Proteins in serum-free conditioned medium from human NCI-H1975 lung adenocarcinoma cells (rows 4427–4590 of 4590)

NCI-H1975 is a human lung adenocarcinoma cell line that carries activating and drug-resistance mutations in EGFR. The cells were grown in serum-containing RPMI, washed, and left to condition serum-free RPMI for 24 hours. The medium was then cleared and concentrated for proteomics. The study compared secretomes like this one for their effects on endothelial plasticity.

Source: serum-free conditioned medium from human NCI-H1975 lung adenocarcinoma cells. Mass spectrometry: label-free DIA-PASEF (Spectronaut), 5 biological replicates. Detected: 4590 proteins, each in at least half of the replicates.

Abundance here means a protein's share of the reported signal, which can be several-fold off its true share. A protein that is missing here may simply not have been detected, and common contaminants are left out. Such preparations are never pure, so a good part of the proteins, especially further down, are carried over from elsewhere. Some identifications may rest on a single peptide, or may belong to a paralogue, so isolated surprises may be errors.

4427. Nuclear receptor coactivator 7 (NCOA7)	3.8 ppm, found in 4 of 5, known location: nucleus
4428. Spermatogenesis-associated protein 20 (SPATA20)	3.8 ppm, known location: secreted
4429. Protein SCAF11 (SCAF11)	3.7 ppm, found in 3 of 5, known location: nucleus
4430. Bromodomain adjacent to zinc finger domain protein 2A (BAZ2A)	3.7 ppm, found in 3 of 5, known location: nucleus and nucleolus
4431. Ribosome quality control complex subunit NEMF (NEMF)	3.7 ppm, found in 4 of 5, known location: cytoplasm and cytosol
4432. Ferroptosis suppressor protein 1 (AIFM2)	3.7 ppm, found in 3 of 5, known location: lipid droplet and cell membrane
4433. Histone-lysine N-methyltransferase EHMT2 (EHMT2)	3.7 ppm, found in 3 of 5, known location: nucleus and chromosome
4434. Semaphorin-4D (SEMA4D)	3.7 ppm, known location: cell membrane
4435. Glucocorticoid receptor (NR3C1)	3.7 ppm, known location: cytoplasm and nucleus
4436. Delta-1-pyrroline-5-carboxylate dehydrogenase, mitochondrial (ALDH4A1)	3.7 ppm, found in 3 of 5, known location: mitochondrion
4437. tRNA-dihydrouridine(20) synthase [NAD(P)+]-like (DUS2)	3.7 ppm, found in 4 of 5, known location: cytoplasm and endoplasmic reticulum
4438. RNA demethylase ALKBH5 (ALKBH5)	3.7 ppm, found in 3 of 5, known location: nucleus
4439. Pogo transposable element with ZNF domain (POGZ)	3.6 ppm, found in 4 of 5, known location: nucleus and chromosome
4440. Paralemmin-1 (PALM)	3.6 ppm, found in 4 of 5, known location: cell membrane and cell projection
4441. Nucleolar complex protein 3 homolog (NOC3L)	3.6 ppm, found in 3 of 5, known location: nucleus and nucleolus
4442. Arginyl-tRNA--protein transferase 1 (ATE1)	3.6 ppm, found in 3 of 5, known location: nucleus and cytoplasm
4443. Anaphase-promoting complex subunit 2 (ANAPC2)	3.6 ppm, found in 4 of 5
4444. PX domain-containing protein kinase-like protein (PXK)	3.6 ppm, found in 3 of 5, known location: cytoplasm and cell membrane
4445. Regulator of G-protein signaling 14 (RGS14)	3.6 ppm, found in 4 of 5, known location: nucleus and pml body
4446. Follistatin-related protein 4 (FSTL4)	3.5 ppm, found in 3 of 5, known location: secreted
4447. Mitochondrial fission factor (MFF)	3.5 ppm, found in 3 of 5, known location: mitochondrion and peroxisome
4448. GRB10-interacting GYF protein 1 (GIGYF1)	3.5 ppm, found in 3 of 5
4449. DDB1- and CUL4-associated factor 8 (DCAF8)	3.5 ppm, found in 3 of 5, known location: nucleus and cytoplasm
4450. Annexin A6 (ANXA6)	3.5 ppm, found in 4 of 5, known location: cytoplasm and melanosome
4451. HLA class I histocompatibility antigen, alpha chain E (HLA-E)	3.5 ppm, found in 4 of 5, known location: cell membrane and Golgi
4452. Heterogeneous nuclear ribonucleoprotein L-like (HNRNPLL)	3.4 ppm, found in 4 of 5
4453. Methyltransferase-like 26 (METTL26)	3.4 ppm, found in 4 of 5
4454. Deoxynucleotidyltransferase terminal-interacting protein 2 (DNTTIP2)	3.4 ppm, found in 4 of 5, known location: nucleus and nucleolus
4455. Tumor necrosis factor receptor superfamily member 3 (LTBR)	3.4 ppm, known location: membrane
4456. Coilin (COIL)	3.3 ppm, found in 4 of 5, known location: nucleus and cajal body
4457. Kinesin-like protein KIFC1 (KIFC1)	3.3 ppm, found in 4 of 5, known location: nucleus and cytoplasm
4458. Oxysterol-binding protein-related protein 11 (OSBPL11)	3.3 ppm, found in 4 of 5, known location: late endosome membrane and Golgi
4459. Protein-tyrosine sulfotransferase 2 (TPST2)	3.3 ppm, known location: Golgi
4460. Mortality factor 4-like protein 1 (MORF4L1)	3.3 ppm, found in 3 of 5, known location: nucleus
4461. Cyclin-T1 (CCNT1)	3.3 ppm, found in 3 of 5, known location: nucleus
4462. CCR4-NOT transcription complex subunit 4 (CNOT4)	3.3 ppm, found in 4 of 5, known location: cytoplasm and nucleus
4463. ETS-related transcription factor Elf-1 (ELF1)	3.3 ppm, found in 4 of 5, known location: nucleus
4464. Serine/threonine-protein phosphatase 2A 55 kDa regulatory subunit B delta isoform (PPP2R2D)	3.2 ppm, found in 3 of 5, known location: cytoplasm
4465. GTP cyclohydrolase 1 feedback regulatory protein (GCHFR)	3.2 ppm, found in 3 of 5, known location: nucleus and cytoplasm
4466. Acylphosphatase-2 (ACYP2)	3.2 ppm, found in 4 of 5
4467. Obscurin-like protein 1 (OBSL1)	3.2 ppm, found in 3 of 5, known location: cytoplasm and cytoskeleton
4468. Caspase activity and apoptosis inhibitor 1 (CAAP1)	3.2 ppm, found in 3 of 5
4469. Sororin (CDCA5)	3.2 ppm, found in 4 of 5, known location: nucleus and chromosome
4470. Matrix-remodeling-associated protein 7 (MXRA7)	3.2 ppm, found in 4 of 5, known location: membrane
4471. Intraflagellar transport protein 20 homolog (IFT20)	3.1 ppm, found in 3 of 5, known location: Golgi and cytoplasm
4472. LIM domain-containing protein 2 (LIMD2)	3.1 ppm, found in 4 of 5, known location: cytoplasm and nucleus
4473. Deoxyribonuclease-1 (DNASE1)	3.1 ppm, found in 3 of 5, known location: secreted and zymogen granule
4474. Caspase-4 (CASP4)	3.1 ppm, found in 4 of 5, known location: cytoplasm and cytosol
4475. Leptin receptor gene-related protein (LEPROT)	3.1 ppm, found in 3 of 5, known location: Golgi and endosome membrane
4476. 5'-AMP-activated protein kinase subunit gamma-2 (PRKAG2)	3 ppm, found in 4 of 5
4477. Adhesion G protein-coupled receptor A3 (ADGRA3)	3 ppm, found in 3 of 5, known location: membrane
4478. ETS domain-containing transcription factor ERF (ERF)	3 ppm, found in 4 of 5, known location: nucleus
4479. Enhancer of mRNA-decapping protein 3 (EDC3)	3 ppm, found in 3 of 5, known location: cytoplasm and p-body
4480. Protein ITPRID2 (ITPRID2)	2.9 ppm, found in 4 of 5, known location: cytoplasm
4481. Adenylosuccinate synthetase isozyme 1 (ADSS1)	2.9 ppm, found in 3 of 5, known location: cytoplasm
4482. Cytochrome c1, heme protein, mitochondrial (CYC1)	2.8 ppm, found in 3 of 5, known location: mitochondrion
4483. Calcium-binding and coiled-coil domain-containing protein 1 (CALCOCO1)	2.8 ppm, found in 4 of 5, known location: cytoplasm and nucleus
4484. COMM domain-containing protein 9 (COMMD9)	2.8 ppm, found in 3 of 5, known location: nucleus and cytoplasmic vesicle
4485. Ubiquitin carboxyl-terminal hydrolase 28 (USP28)	2.8 ppm, found in 3 of 5, known location: nucleus and nucleoplasm
4486. RNA polymerase II subunit A C-terminal domain phosphatase (CTDP1)	2.8 ppm, found in 3 of 5, known location: nucleus and cytoplasm
4487. WAS protein family homolog 6 (WASH6P)	2.8 ppm, found in 4 of 5, known location: early endosome membrane and recycling endosome membrane
4488. Transcription factor Sp1 (SP1)	2.8 ppm, known location: nucleus and cytoplasm
4489. Plakophilin-4 (PKP4)	2.8 ppm, found in 4 of 5, known location: cell junction and desmosome
4490. Mediator of RNA polymerase II transcription subunit 15 (MED15)	2.8 ppm, found in 4 of 5, known location: cytoplasm and nucleus
4491. Integrator complex subunit 14 (INTS14)	2.8 ppm, found in 3 of 5, known location: nucleus
4492. Protein NEDD1 (NEDD1)	2.7 ppm, known location: cytoplasm and cytoskeleton
4493. Protein KRI1 homolog (KRI1)	2.7 ppm
4494. Nuclear receptor corepressor 1 (NCOR1)	2.7 ppm, found in 3 of 5, known location: nucleus
4495. Zonadhesin (ZAN)	2.7 ppm, found in 3 of 5, known location: cell membrane
4496. WD repeat-containing protein 46 (WDR46)	2.6 ppm, found in 3 of 5, known location: nucleus and nucleolus
4497. Aprataxin (APTX)	2.6 ppm, known location: nucleus and nucleoplasm
4498. DNA excision repair protein ERCC-5 (ERCC5)	2.6 ppm, found in 3 of 5, known location: nucleus and chromosome
4499. F-box only protein 2 (FBXO2)	2.6 ppm, found in 3 of 5, known location: cytoplasm and microsome membrane
4500. Zinc finger protein 609 (ZNF609)	2.6 ppm, found in 3 of 5, known location: nucleus
4501. Transmembrane protein 265 (TMEM265)	2.6 ppm, found in 3 of 5, known location: membrane
4502. Phosphatidylinositol-3,5-bisphosphate 3-phosphatase MTMR6 (MTMR6)	2.6 ppm, found in 3 of 5, known location: cytoplasm and endoplasmic reticulum
4503. Zinc finger protein 687 (ZNF687)	2.6 ppm, found in 3 of 5, known location: cytoplasm and nucleus
4504. Diphthamide biosynthesis protein 3 (DPH3)	2.6 ppm, found in 4 of 5, known location: cytoplasm and nucleus
4505. PAS domain-containing serine/threonine-protein kinase (PASK)	2.6 ppm, found in 3 of 5, known location: cytoplasm and nucleus
4506. Replication factor C subunit 1 (RFC1)	2.6 ppm, found in 3 of 5, known location: nucleus
4507. Flt3-interacting zinc finger protein 1 (FIZ1)	2.6 ppm, found in 3 of 5, known location: cytoplasm and nucleus
4508. Surfeit locus protein 2 (SURF2)	2.6 ppm, found in 4 of 5
4509. Box C/D snoRNA protein 1 (ZNHIT6)	2.6 ppm, found in 3 of 5
4510. Induced myeloid leukemia cell differentiation protein Mcl-1 (MCL1)	2.5 ppm, found in 4 of 5, known location: membrane and cytoplasm
4511. Ras-related protein Rab-3D (RAB3D)	2.4 ppm, found in 3 of 5, known location: cell membrane
4512. Regulation of nuclear pre-mRNA domain-containing protein 2 (RPRD2)	2.4 ppm, found in 4 of 5
4513. Cyclin-dependent kinase 13 (CDK13)	2.4 ppm, found in 3 of 5, known location: nucleus
4514. Ubiquitin carboxyl-terminal hydrolase 36 (USP36)	2.4 ppm, found in 3 of 5, known location: nucleus and nucleolus
4515. Splicing factor, arginine/serine-rich 19 (SCAF1)	2.4 ppm, found in 3 of 5, known location: nucleus
4516. NADH dehydrogenase [ubiquinone] 1 alpha subcomplex subunit 5 (NDUFA5)	2.4 ppm, found in 4 of 5, known location: mitochondrion
4517. Protein PRRC2B (PRRC2B)	2.3 ppm
4518. E3 ubiquitin-protein ligase TRIP12 (TRIP12)	2.3 ppm, known location: nucleus and nucleoplasm
4519. Peroxisomal acyl-coenzyme A oxidase 1 (ACOX1)	2.3 ppm, found in 3 of 5, known location: peroxisome
4520. Calpain-7 (CAPN7)	2.3 ppm, found in 4 of 5, known location: nucleus
4521. Probable RNA polymerase II nuclear localization protein SLC7A6OS (SLC7A6OS)	2.3 ppm, found in 3 of 5, known location: cytoplasm and nucleus
4522. Menin (MEN1)	2.3 ppm, found in 3 of 5, known location: nucleus
4523. Tryptophan--tRNA ligase, mitochondrial (WARS2)	2.2 ppm, found in 3 of 5, known location: mitochondrion
4524. E3 ubiquitin-protein ligase UBR2 (UBR2)	2.2 ppm, found in 4 of 5, known location: nucleus and chromosome
4525. Zinc finger protein 45 (ZNF45)	2.2 ppm, known location: nucleus
4526. SWI/SNF-related matrix-associated actin-dependent regulator of chromatin subfamily A containing DEAD/H box 1 (SMARCAD1)	2.2 ppm, found in 3 of 5, known location: nucleus and chromosome
4527. Cytoskeleton-associated protein 2 (CKAP2)	2.2 ppm, found in 4 of 5, known location: cytoplasm and cytoskeleton
4528. Membrane-associated phosphatidylinositol transfer protein 1 (PITPNM1)	2.2 ppm, found in 3 of 5, known location: cytoplasm and Golgi
4529. Myomegalin (PDE4DIP)	2.2 ppm, found in 3 of 5, known location: Golgi and cytoplasm
4530. Protein FAM83D (FAM83D)	2.1 ppm, found in 3 of 5, known location: cytoplasm and cytoskeleton
4531. Cell adhesion molecule CEACAM5 (CEACAM5)	2.1 ppm, found in 3 of 5, known location: cell membrane and apical cell membrane
4532. Branched-chain alpha-ketoacid dehydrogenase kinase (BCKDK)	2.1 ppm, found in 3 of 5, known location: mitochondrion
4533. Propionyl-CoA carboxylase beta chain, mitochondrial (PCCB)	2.1 ppm, found in 3 of 5, known location: mitochondrion
4534. WW domain-containing adapter protein with coiled-coil (WAC)	2.1 ppm, found in 3 of 5, known location: nucleus
4535. NADH dehydrogenase [ubiquinone] 1 alpha subcomplex subunit 2 (NDUFA2)	2.1 ppm, found in 3 of 5, known location: mitochondrion
4536. Ribosome biogenesis protein SLX9 homolog (SLX9)	2.1 ppm, found in 3 of 5, known location: nucleus and nucleolus
4537. Integral membrane protein GPR180 (GPR180)	2.1 ppm, found in 4 of 5, known location: membrane
4538. Protein tweety homolog 3 (TTYH3)	2 ppm, found in 3 of 5, known location: cell membrane
4539. tRNA (guanine(27)-N(2))-dimethyltransferase (TRMT1L)	2 ppm, found in 4 of 5, known location: nucleus and nucleolus
4540. Bcl2-associated agonist of cell death (BAD)	2 ppm, found in 3 of 5, known location: mitochondrion and cytoplasm
4541. Probable ATP-dependent RNA helicase DHX40 (DHX40)	2 ppm, found in 3 of 5
4542. 1-phosphatidylinositol 3-phosphate 5-kinase (PIKFYVE)	2 ppm, found in 3 of 5, known location: endosome membrane and early endosome membrane
4543. Coiled-coil domain-containing protein 134 (CCDC134)	2 ppm, found in 3 of 5, known location: endoplasmic reticulum and secreted
4544. Thioredoxin reductase 3 (TXNRD3)	2 ppm, found in 4 of 5, known location: cytoplasm and nucleus
4545. Insulin receptor substrate 2 (IRS2)	1.9 ppm, known location: cytoplasm and cytosol
4546. Ras and Rab interactor 1 (RIN1)	1.9 ppm, found in 3 of 5, known location: cytoplasm and membrane
4547. Protein unc-93 homolog B1 (UNC93B1)	1.9 ppm, found in 4 of 5, known location: endoplasmic reticulum and endosome
4548. Mitochondrial disaggregase (CLPB)	1.9 ppm, found in 3 of 5, known location: mitochondrion
4549. Ribonuclease P protein subunit p38 (RPP38)	1.9 ppm, found in 3 of 5, known location: nucleus and nucleolus
4550. ATP-dependent RNA helicase DDX24 (DDX24)	1.9 ppm, found in 4 of 5, known location: cytoplasm and nucleus
4551. NEDD4 family-interacting protein 1 (NDFIP1)	1.8 ppm, found in 3 of 5, known location: endosome membrane and Golgi
4552. Uncharacterized protein C1orf50 (C1orf50)	1.8 ppm, found in 3 of 5
4553. Protein ARK2N (ARK2N)	1.8 ppm, found in 4 of 5, known location: nucleus
4554. Ceramide synthase 2 (CERS2)	1.7 ppm, found in 3 of 5, known location: endoplasmic reticulum
4555. Cytotoxic granule associated RNA binding protein TIA1 (TIA1)	1.7 ppm, found in 3 of 5, known location: nucleus and cytoplasm
4556. FYVE and coiled-coil domain-containing protein 1 (FYCO1)	1.7 ppm, found in 3 of 5, known location: cytoplasmic vesicle and autophagosome
4557. Nuclear transcription factor Y subunit alpha (NFYA)	1.6 ppm, found in 3 of 5, known location: nucleus
4558. Pre-mRNA-splicing factor CWC22 homolog (CWC22)	1.6 ppm, found in 3 of 5, known location: nucleus
4559. Tyrosine-protein kinase ABL1 (ABL1)	1.6 ppm, found in 3 of 5, known location: cytoplasm and cytoskeleton
4560. MHC class II regulatory factor RFX1 (RFX1)	1.6 ppm, found in 3 of 5, known location: nucleus
4561. Prostasin (PRSS8)	1.6 ppm, known location: cell membrane and secreted
4562. Nipped-B-like protein (NIPBL)	1.5 ppm, found in 3 of 5, known location: nucleus and chromosome
4563. CUGBP Elav-like family member 1 (CELF1)	1.5 ppm, found in 3 of 5, known location: nucleus and cytoplasm
4564. PHD finger protein 23 (PHF23)	1.5 ppm, found in 3 of 5, known location: nucleus and cytoplasm
4565. NTF2-related export protein 1 (NXT1)	1.5 ppm, found in 3 of 5, known location: nucleus and cytoplasm
4566. Erlin-1 (ERLIN1)	1.5 ppm, found in 3 of 5, known location: endoplasmic reticulum
4567. UPF0688 protein C1orf174 (C1orf174)	1.4 ppm, found in 3 of 5, known location: nucleus
4568. General transcription factor 3C polypeptide 1 (GTF3C1)	1.4 ppm, found in 3 of 5, known location: nucleus
4569. Tetraspanin-9 (TSPAN9)	1.4 ppm, found in 3 of 5, known location: membrane
4570. Transcription initiation factor TFIID subunit 6 (TAF6)	1.3 ppm, found in 3 of 5, known location: nucleus
4571. E1A-binding protein p400 (EP400)	1.3 ppm, found in 3 of 5, known location: nucleus
4572. Leukocyte receptor cluster member 1 (LENG1)	1.2 ppm, found in 3 of 5
4573. Condensin-2 complex subunit D3 (NCAPD3)	1.2 ppm, found in 3 of 5, known location: nucleus
4574. Zinc finger protein 330 (ZNF330)	1.2 ppm, found in 4 of 5, known location: nucleus and nucleolus
4575. WD repeat-containing protein 91 (WDR91)	1.2 ppm, found in 3 of 5, known location: early endosome membrane and late endosome membrane
4576. HAUS augmin-like complex subunit 5 (HAUS5)	1.2 ppm, found in 3 of 5, known location: cytoplasm and cytoskeleton
4577. Protein Wnt-7b (WNT7B)	1 ppm, found in 3 of 5, known location: secreted and extracellular space
4578. ATP synthase F(0) complex subunit k, mitochondrial (ATP5MK)	0.88 ppm, found in 3 of 5, known location: mitochondrion
4579. Kinesin light chain 4 (KLC4)	0.86 ppm, found in 3 of 5, known location: cytoplasm and cytoskeleton
4580. E3 ubiquitin-protein ligase RNF14 (RNF14)	0.84 ppm, found in 3 of 5, known location: cytoplasm and nucleus
4581. DNA-binding protein RFX5 (RFX5)	0.83 ppm, found in 3 of 5, known location: nucleus
4582. ATP synthase peripheral stalk subunit d, mitochondrial (ATP5PD)	0.82 ppm, found in 4 of 5, known location: mitochondrion
4583. Ubiquinone biosynthesis protein COQ9, mitochondrial (COQ9)	0.79 ppm, found in 3 of 5, known location: mitochondrion
4584. Ubiquitin-conjugating enzyme E2 E2 (UBE2E2)	0.78 ppm, found in 3 of 5
4585. HMG box transcription factor BBX (BBX)	0.78 ppm, found in 3 of 5, known location: nucleus
4586. Protein CASC3 (CASC3)	0.76 ppm, found in 3 of 5, known location: cytoplasm and perinuclear region
4587. DET1- and DDB1-associated protein 1 (DDA1)	0.73 ppm, found in 3 of 5
4588. Transcription factor AP-4 (TFAP4)	0.62 ppm, found in 3 of 5, known location: nucleus
4589. Leucine-rich repeat neuronal protein 1 (LRRN1)	0.51 ppm, found in 3 of 5, known location: membrane
4590. AT-rich interactive domain-containing protein 1B (ARID1B)	0.24 ppm, found in 3 of 5, known location: nucleus